**PA14_30070 – Putative secretion system protein, Pseudomonas aeruginosa [A0A0H2ZC71]**

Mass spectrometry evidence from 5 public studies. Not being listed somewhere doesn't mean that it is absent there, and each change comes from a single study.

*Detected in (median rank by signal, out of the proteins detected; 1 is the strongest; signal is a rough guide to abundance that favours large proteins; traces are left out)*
- cultured cells — rank 1200 of 2700 (5 studies, 900 to 1500)

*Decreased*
- Pseudomonas aeruginosa PA14 cells grown in metal-replete chemically defined medium | 10 µM calprotectin vs untreated | 2.5-fold (n=5)
- Pseudomonas aeruginosa UCBPP-PA14 cells in MOPS minimal medium | nutrient-replete growth vs 48 h nitrogen starvation | 4.1-fold (n=4)